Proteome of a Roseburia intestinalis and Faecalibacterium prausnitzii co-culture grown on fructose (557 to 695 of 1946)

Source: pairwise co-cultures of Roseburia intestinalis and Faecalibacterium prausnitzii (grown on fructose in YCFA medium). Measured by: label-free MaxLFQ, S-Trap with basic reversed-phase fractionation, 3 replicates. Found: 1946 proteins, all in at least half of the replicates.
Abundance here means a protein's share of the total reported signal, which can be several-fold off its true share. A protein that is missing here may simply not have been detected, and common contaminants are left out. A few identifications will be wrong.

{"gene or accession": "WP_035394911.1", "description": "xanthine phosphoribosyltransferase", "matched species": "Faecalibacterium prausnitzii", "share (ppm)": 270}
{"gene or accession": "WP_035393763.1", "description": "hypothetical protein", "matched species": "Faecalibacterium prausnitzii", "share (ppm)": 270}
{"gene or accession": "WP_005934842.1", "description": "amylosucrase", "matched species": "Faecalibacterium prausnitzii", "share (ppm)": 270}
{"gene or accession": "WP_005931919.1", "description": "hypothetical protein", "matched species": "Faecalibacterium prausnitzii", "share (ppm)": 270}
{"gene or accession": "WP_005929169.1", "description": "16S rRNA (guanine(527)-N(7))-methyltransferase RsmG", "matched species": "Faecalibacterium prausnitzii", "share (ppm)": 270}
{"gene or accession": "WP_006857631.1", "description": "recombinase RecA", "matched species": "Roseburia intestinalis", "share (ppm)": 270}
{"gene or accession": "WP_006856423.1", "description": "oleate hydratase", "matched species": "Roseburia intestinalis", "share (ppm)": 270}
{"gene or accession": "WP_005932877.1", "description": "Hsp33 family molecular chaperone HslO", "matched species": "Faecalibacterium prausnitzii", "share (ppm)": 270}
{"gene or accession": "WP_006856689.1", "description": "dTDP-4-dehydrorhamnose 3,5-epimerase", "matched species": "Roseburia intestinalis", "share (ppm)": 260}
{"gene or accession": "WP_005929308.1", "description": "(d)CMP kinase", "matched species": "Faecalibacterium prausnitzii", "share (ppm)": 260}
{"gene or accession": "WP_044999178.1", "description": "alpha/beta fold hydrolase", "matched species": "Roseburia intestinalis", "share (ppm)": 260}
{"gene or accession": "WP_044998455.1", "description": "PTS transporter subunit EIIA", "matched species": "Roseburia intestinalis", "share (ppm)": 260}
{"gene or accession": "WP_005930117.1", "description": "Cof-type HAD-IIB family hydrolase", "matched species": "Faecalibacterium prausnitzii", "share (ppm)": 260}
{"gene or accession": "WP_005934483.1", "description": "DUF1846 domain-containing protein", "matched species": "Faecalibacterium prausnitzii", "share (ppm)": 250}
{"gene or accession": "WP_015561452.1", "description": "transketolase family protein", "matched species": "Roseburia intestinalis", "share (ppm)": 250}
{"gene or accession": "WP_005934912.1", "description": "50S ribosomal protein L29", "matched species": "Faecalibacterium prausnitzii", "share (ppm)": 250}
{"gene or accession": "WP_044998777.1", "description": "DegV family protein", "matched species": "Roseburia intestinalis", "share (ppm)": 250}
{"gene or accession": "WP_005934650.1", "description": "DJ-1/PfpI family protein", "matched species": "Faecalibacterium prausnitzii", "share (ppm)": 250}
{"gene or accession": "WP_006855584.1", "description": "carbohydrate ABC transporter substrate-binding protein", "matched species": "Roseburia intestinalis", "share (ppm)": 250}
{"gene or accession": "WP_005928429.1", "description": "3-deoxy-7-phosphoheptulonate synthase", "matched species": "Faecalibacterium prausnitzii", "share (ppm)": 250}
{"gene or accession": "WP_006857878.1", "description": "orotidine-5'-phosphate decarboxylase", "matched species": "Roseburia intestinalis", "share (ppm)": 250}
{"gene or accession": "WP_005932320.1", "description": "YhcH/YjgK/YiaL family protein", "matched species": "Faecalibacterium prausnitzii", "share (ppm)": 250}
{"gene or accession": "WP_005934620.1", "description": "YggS family pyridoxal phosphate-dependent enzyme", "matched species": "Faecalibacterium prausnitzii", "share (ppm)": 250}
{"gene or accession": "WP_006856642.1", "description": "thiamine pyrophosphate-binding protein", "matched species": "Roseburia intestinalis", "share (ppm)": 250}
{"gene or accession": "WP_006856512.1", "description": "hypothetical protein", "matched species": "Roseburia intestinalis", "share (ppm)": 250}
{"gene or accession": "WP_006858562.1", "description": "cysteine--tRNA ligase", "matched species": "Roseburia intestinalis", "share (ppm)": 240}
{"gene or accession": "WP_005934618.1", "description": "TIGR01440 family protein", "matched species": "Faecalibacterium prausnitzii", "share (ppm)": 240}
{"gene or accession": "WP_005934384.1", "description": "DNA mismatch repair protein MutS", "matched species": "Faecalibacterium prausnitzii", "share (ppm)": 240}
{"gene or accession": "WP_005935149.1", "description": "FMN-binding protein", "matched species": "Faecalibacterium prausnitzii", "share (ppm)": 240}
{"gene or accession": "WP_035393587.1", "description": "molecular chaperone HtpG", "matched species": "Faecalibacterium prausnitzii", "share (ppm)": 240}
{"gene or accession": "WP_035393842.1", "description": "ABC transporter ATP-binding protein", "matched species": "Faecalibacterium prausnitzii", "share (ppm)": 240}
{"gene or accession": "WP_015559782.1", "description": "GDP-L-fucose synthase", "matched species": "Roseburia intestinalis", "share (ppm)": 240}
{"gene or accession": "WP_005933440.1", "description": "MBL fold metallo-hydrolase", "matched species": "Faecalibacterium prausnitzii", "share (ppm)": 240}
{"gene or accession": "WP_035393789.1", "description": "PH domain-containing protein", "matched species": "Faecalibacterium prausnitzii", "share (ppm)": 240}
{"gene or accession": "WP_006858709.1", "description": "cytidylate kinase", "matched species": "Roseburia intestinalis", "share (ppm)": 240}
{"gene or accession": "WP_147585143.1", "description": "glutamate synthase large subunit", "matched species": "Faecalibacterium prausnitzii", "share (ppm)": 240}
{"gene or accession": "WP_006857850.1", "description": "preprotein translocase subunit SecY", "matched species": "Roseburia intestinalis", "share (ppm)": 240}
{"gene or accession": "WP_035394617.1", "description": "RICIN domain-containing protein", "matched species": "Faecalibacterium prausnitzii", "share (ppm)": 230}
{"gene or accession": "WP_005932162.1", "description": "HlyD family efflux transporter periplasmic adaptor subunit", "matched species": "Faecalibacterium prausnitzii", "share (ppm)": 230}
{"gene or accession": "WP_044998875.1", "description": "aspartate kinase", "matched species": "Roseburia intestinalis", "share (ppm)": 230}
{"gene or accession": "WP_006856148.1", "description": "ATP-binding cassette domain-containing protein", "matched species": "Roseburia intestinalis", "share (ppm)": 230}
{"gene or accession": "WP_044999298.1", "description": "chemotaxis protein", "matched species": "Roseburia intestinalis", "share (ppm)": 230}
{"gene or accession": "WP_006856672.1", "description": "fibronectin type III domain protein", "matched species": "Roseburia intestinalis", "share (ppm)": 230}
{"gene or accession": "WP_006856402.1", "description": "D-alanine--D-alanine ligase", "matched species": "Roseburia intestinalis", "share (ppm)": 230}
{"gene or accession": "WP_134523228.1", "description": "ABC transporter permease subunit", "matched species": "Roseburia intestinalis", "share (ppm)": 230}
{"gene or accession": "WP_035394158.1", "description": "glycosidase", "matched species": "Faecalibacterium prausnitzii", "share (ppm)": 230}
{"gene or accession": "WP_015560473.1", "description": "UDP-glucose 4-epimerase GalE", "matched species": "Roseburia intestinalis", "share (ppm)": 230}
{"gene or accession": "WP_006856994.1", "description": "phosphoglycerate dehydrogenase", "matched species": "Roseburia intestinalis", "share (ppm)": 230}
{"gene or accession": "WP_006856875.1", "description": "alpha-mannosidase", "matched species": "Roseburia intestinalis", "share (ppm)": 230}
{"gene or accession": "WP_006858098.1", "description": "transketolase", "matched species": "Roseburia intestinalis", "share (ppm)": 230}
{"gene or accession": "WP_006856969.1", "description": "HlyD family efflux transporter periplasmic adaptor subunit", "matched species": "Roseburia intestinalis", "share (ppm)": 230}
{"gene or accession": "WP_006855186.1", "description": "virion core protein", "matched species": "Roseburia intestinalis", "share (ppm)": 230}
{"gene or accession": "WP_005935200.1", "description": "folate family ECF transporter S component", "matched species": "Faecalibacterium prausnitzii", "share (ppm)": 230}
{"gene or accession": "WP_006856630.1", "description": "carbohydrate kinase", "matched species": "Roseburia intestinalis", "share (ppm)": 230}
{"gene or accession": "WP_006856624.1", "description": "carbohydrate ABC transporter permease", "matched species": "Roseburia intestinalis", "share (ppm)": 230}
{"gene or accession": "WP_006857482.1", "description": "response regulator", "matched species": "Roseburia intestinalis", "share (ppm)": 230}
{"gene or accession": "WP_035393574.1", "description": "phosphate ABC transporter substrate-binding protein", "matched species": "Faecalibacterium prausnitzii", "share (ppm)": 230}
{"gene or accession": "WP_006856710.1", "description": "TIGR03905 family TSCPD domain-containing protein", "matched species": "Roseburia intestinalis", "share (ppm)": 230}
{"gene or accession": "WP_015559928.1", "description": "amino acid ABC transporter ATP-binding protein", "matched species": "Roseburia intestinalis", "share (ppm)": 230}
{"gene or accession": "WP_006858336.1", "description": "cytidylate kinase-like family protein", "matched species": "Roseburia intestinalis", "share (ppm)": 230}
{"gene or accession": "WP_097773338.1", "description": "amino acid ABC transporter substrate-binding protein", "matched species": "Faecalibacterium prausnitzii", "share (ppm)": 230}
{"gene or accession": "WP_134523059.1", "description": "valine--tRNA ligase", "matched species": "Roseburia intestinalis", "share (ppm)": 220}
{"gene or accession": "WP_035394253.1", "description": "amidohydrolase", "matched species": "Faecalibacterium prausnitzii", "share (ppm)": 220}
{"gene or accession": "WP_006857879.1", "description": "methyl-accepting chemotaxis protein", "matched species": "Roseburia intestinalis", "share (ppm)": 220}
{"gene or accession": "WP_006856993.1", "description": "3-phosphoserine/phosphohydroxythreonine transaminase", "matched species": "Roseburia intestinalis", "share (ppm)": 220}
{"gene or accession": "WP_006856486.1", "description": "asparagine--tRNA ligase", "matched species": "Roseburia intestinalis", "share (ppm)": 220}
{"gene or accession": "WP_006856425.1", "description": "shikimate dehydrogenase", "matched species": "Roseburia intestinalis", "share (ppm)": 220}
{"gene or accession": "WP_006857503.1", "description": "GTP-sensing pleiotropic transcriptional regulator CodY", "matched species": "Roseburia intestinalis", "share (ppm)": 220}
{"gene or accession": "WP_097771969.1", "description": "polyprenyl synthetase family protein", "matched species": "Faecalibacterium prausnitzii", "share (ppm)": 220}
{"gene or accession": "WP_006858773.1", "description": "UDP-N-acetylglucosamine pyrophosphorylase", "matched species": "Roseburia intestinalis", "share (ppm)": 220}
{"gene or accession": "WP_035393208.1", "description": "acetylornithine/succinylornithine family transaminase", "matched species": "Faecalibacterium prausnitzii", "share (ppm)": 220}
{"gene or accession": "WP_005934879.1", "description": "aspartate--ammonia ligase", "matched species": "Faecalibacterium prausnitzii", "share (ppm)": 220}
{"gene or accession": "WP_035393759.1", "description": "ATP-dependent zinc metalloprotease FtsH", "matched species": "Faecalibacterium prausnitzii", "share (ppm)": 220}
{"gene or accession": "WP_005933128.1", "description": "YlxR family protein", "matched species": "Faecalibacterium prausnitzii", "share (ppm)": 220}
{"gene or accession": "WP_005934856.1", "description": "glycosyltransferase family 2 protein", "matched species": "Faecalibacterium prausnitzii", "share (ppm)": 220}
{"gene or accession": "WP_098924759.1", "description": "ABC transporter permease", "matched species": "Faecalibacterium prausnitzii", "share (ppm)": 220}
{"gene or accession": "WP_118412991.1", "description": "CTP synthase", "matched species": "Roseburia intestinalis", "share (ppm)": 220}
{"gene or accession": "WP_006857010.1", "description": "molecular chaperone DnaJ", "matched species": "Roseburia intestinalis", "share (ppm)": 220}
{"gene or accession": "WP_006857939.1", "description": "LL-diaminopimelate aminotransferase", "matched species": "Roseburia intestinalis", "share (ppm)": 220}
{"gene or accession": "WP_006855302.1", "description": "enoyl-[acyl-carrier-protein] reductase FabK", "matched species": "Roseburia intestinalis", "share (ppm)": 220}
{"gene or accession": "WP_035393258.1", "description": "putative manganese-dependent inorganic diphosphatase", "matched species": "Faecalibacterium prausnitzii", "share (ppm)": 220}
{"gene or accession": "WP_005931892.1", "description": "molybdate ABC transporter substrate-binding protein", "matched species": "Faecalibacterium prausnitzii", "share (ppm)": 220}
{"gene or accession": "WP_005934692.1", "description": "DEAD/DEAH box helicase", "matched species": "Faecalibacterium prausnitzii", "share (ppm)": 220}
{"gene or accession": "WP_015521164.1", "description": "nucleotide sugar dehydrogenase", "matched species": "Roseburia intestinalis", "share (ppm)": 210}
{"gene or accession": "WP_035394061.1", "description": "sulfurtransferase-like selenium metabolism protein YedF", "matched species": "Faecalibacterium prausnitzii", "share (ppm)": 210}
{"gene or accession": "WP_006855911.1", "description": "DUF3048 domain-containing protein", "matched species": "Roseburia intestinalis", "share (ppm)": 210}
{"gene or accession": "WP_097771883.1", "description": "CTP synthase", "matched species": "Faecalibacterium prausnitzii", "share (ppm)": 210}
{"gene or accession": "WP_035393303.1", "description": "dCMP deaminase family protein", "matched species": "Faecalibacterium prausnitzii", "share (ppm)": 210}
{"gene or accession": "WP_005931123.1", "description": "sugar transferase", "matched species": "Faecalibacterium prausnitzii", "share (ppm)": 210}
{"gene or accession": "WP_035394613.1", "description": "response regulator transcription factor", "matched species": "Faecalibacterium prausnitzii", "share (ppm)": 210}
{"gene or accession": "WP_006855638.1", "description": "phosphoribosylamine--glycine ligase", "matched species": "Roseburia intestinalis", "share (ppm)": 210}
{"gene or accession": "WP_006855399.1", "description": "methyl-accepting chemotaxis protein", "matched species": "Roseburia intestinalis", "share (ppm)": 210}
{"gene or accession": "WP_035394227.1", "description": "YicC family protein", "matched species": "Faecalibacterium prausnitzii", "share (ppm)": 210}
{"gene or accession": "WP_005934431.1", "description": "N-acetylmannosamine-6-phosphate 2-epimerase", "matched species": "Faecalibacterium prausnitzii", "share (ppm)": 210}
{"gene or accession": "WP_006855790.1", "description": "histidine--tRNA ligase", "matched species": "Roseburia intestinalis", "share (ppm)": 210}
{"gene or accession": "WP_044999444.1", "description": "threonine ammonia-lyase", "matched species": "Roseburia intestinalis", "share (ppm)": 210}
{"gene or accession": "WP_006858302.1", "description": "formate--tetrahydrofolate ligase", "matched species": "Roseburia intestinalis", "share (ppm)": 210}
{"gene or accession": "WP_005934701.1", "description": "response regulator transcription factor", "matched species": "Faecalibacterium prausnitzii", "share (ppm)": 210}
{"gene or accession": "WP_006857498.1", "description": "flagellar motor switch protein FliG", "matched species": "Roseburia intestinalis", "share (ppm)": 210}
{"gene or accession": "WP_006855506.1", "description": "bifunctional 4-hydroxy-2-oxoglutarate aldolase/2-dehydro-3-deoxy-phosphogluconate aldolase", "matched species": "Roseburia intestinalis", "share (ppm)": 210}
{"gene or accession": "WP_005934242.1", "description": "Gfo/Idh/MocA family oxidoreductase", "matched species": "Faecalibacterium prausnitzii", "share (ppm)": 210}
{"gene or accession": "WP_005928475.1", "description": "aminotransferase class I/II-fold pyridoxal phosphate-dependent enzyme", "matched species": "Faecalibacterium prausnitzii", "share (ppm)": 210}
{"gene or accession": "WP_006855810.1", "description": "dihydroorotase", "matched species": "Roseburia intestinalis", "share (ppm)": 210}
{"gene or accession": "WP_035394473.1", "description": "alpha-glucosidase", "matched species": "Faecalibacterium prausnitzii", "share (ppm)": 210}
{"gene or accession": "WP_005935410.1", "description": "hypothetical protein", "matched species": "Faecalibacterium prausnitzii", "share (ppm)": 210}
{"gene or accession": "WP_006858989.1", "description": "SufD family Fe-S cluster assembly protein", "matched species": "Roseburia intestinalis", "share (ppm)": 210}
{"gene or accession": "WP_005934819.1", "description": "MFS transporter", "matched species": "Faecalibacterium prausnitzii", "share (ppm)": 210}
{"gene or accession": "WP_005933702.1", "description": "transcription antitermination factor NusB", "matched species": "Faecalibacterium prausnitzii", "share (ppm)": 210}
{"gene or accession": "WP_006855874.1", "description": "trypsin-like serine protease", "matched species": "Roseburia intestinalis", "share (ppm)": 210}
{"gene or accession": "WP_005936462.1", "description": "Fe-S-containing hydro-lyase", "matched species": "Faecalibacterium prausnitzii", "share (ppm)": 210}
{"gene or accession": "WP_006856943.1", "description": "serine hydrolase", "matched species": "Roseburia intestinalis", "share (ppm)": 210}
{"gene or accession": "WP_006856121.1", "description": "MBL fold metallo-hydrolase", "matched species": "Roseburia intestinalis", "share (ppm)": 200}
{"gene or accession": "WP_006858170.1", "description": "chemotaxis protein", "matched species": "Roseburia intestinalis", "share (ppm)": 200}
{"gene or accession": "WP_005932761.1", "description": "molybdopterin-dependent oxidoreductase", "matched species": "Faecalibacterium prausnitzii", "share (ppm)": 200}
{"gene or accession": "WP_005930955.1", "description": "transglutaminase domain-containing protein", "matched species": "Faecalibacterium prausnitzii", "share (ppm)": 200}
{"gene or accession": "WP_005935454.1", "description": "bifunctional metallophosphatase/5'-nucleotidase", "matched species": "Faecalibacterium prausnitzii", "share (ppm)": 200}
{"gene or accession": "WP_035393566.1", "description": "DeoR/GlpR transcriptional regulator", "matched species": "Faecalibacterium prausnitzii", "share (ppm)": 200}
{"gene or accession": "WP_035393589.1", "description": "bifunctional hydroxymethylpyrimidine kinase/phosphomethylpyrimidine kinase", "matched species": "Faecalibacterium prausnitzii", "share (ppm)": 200}
{"gene or accession": "WP_035394034.1", "description": "rRNA pseudouridine synthase", "matched species": "Faecalibacterium prausnitzii", "share (ppm)": 200}
{"gene or accession": "WP_006855789.1", "description": "aspartate--tRNA ligase", "matched species": "Roseburia intestinalis", "share (ppm)": 200}
{"gene or accession": "WP_006856073.1", "description": "histidinol dehydrogenase", "matched species": "Roseburia intestinalis", "share (ppm)": 200}
{"gene or accession": "WP_082210810.1", "description": "trigger factor", "matched species": "Faecalibacterium prausnitzii", "share (ppm)": 200}
{"gene or accession": "WP_005932913.1", "description": "tRNA 4-thiouridine(8) synthase ThiI", "matched species": "Faecalibacterium prausnitzii", "share (ppm)": 200}
{"gene or accession": "WP_050762818.1", "description": "amino acid ABC transporter ATP-binding protein", "matched species": "Faecalibacterium prausnitzii", "share (ppm)": 200}
{"gene or accession": "WP_118591962.1", "description": "beta-glucosidase", "matched species": "Roseburia intestinalis", "share (ppm)": 200}
{"gene or accession": "WP_005931764.1", "description": "bifunctional phosphopantothenoylcysteine decarboxylase/phosphopantothenate--cysteine ligase CoaBC", "matched species": "Faecalibacterium prausnitzii", "share (ppm)": 200}
{"gene or accession": "WP_134523033.1", "description": "C69 family dipeptidase", "matched species": "Roseburia intestinalis", "share (ppm)": 200}
{"gene or accession": "WP_005930497.1", "description": "UDP-glucose--hexose-1-phosphate uridylyltransferase", "matched species": "Faecalibacterium prausnitzii", "share (ppm)": 200}
{"gene or accession": "WP_005932969.1", "description": "agmatinase", "matched species": "Faecalibacterium prausnitzii", "share (ppm)": 200}
{"gene or accession": "WP_006856628.1", "description": "alpha-glucosidase", "matched species": "Roseburia intestinalis", "share (ppm)": 200}
{"gene or accession": "WP_006856177.1", "description": "bacteriohemerythrin", "matched species": "Roseburia intestinalis", "share (ppm)": 200}
{"gene or accession": "WP_118772622.1", "description": "HAMP domain-containing protein", "matched species": "Roseburia intestinalis", "share (ppm)": 200}
{"gene or accession": "WP_044998440.1", "description": "carbohydrate ABC transporter substrate-binding protein", "matched species": "Roseburia intestinalis", "share (ppm)": 200}
{"gene or accession": "WP_005928410.1", "description": "PDZ domain-containing protein", "matched species": "Faecalibacterium prausnitzii", "share (ppm)": 200}
{"gene or accession": "WP_015561450.1", "description": "adenylosuccinate lyase", "matched species": "Roseburia intestinalis", "share (ppm)": 200}
{"gene or accession": "WP_134523267.1", "description": "aminoacyl-histidine dipeptidase", "matched species": "Roseburia intestinalis", "share (ppm)": 200}
{"gene or accession": "WP_005936485.1", "description": "glycosyltransferase family 2 protein", "matched species": "Faecalibacterium prausnitzii", "share (ppm)": 200}
{"gene or accession": "WP_044999472.1", "description": "UDPGP type 1 family protein", "matched species": "Roseburia intestinalis", "share (ppm)": 200}
{"gene or accession": "WP_005934625.1", "description": "sugar O-acetyltransferase", "matched species": "Faecalibacterium prausnitzii", "share (ppm)": 190}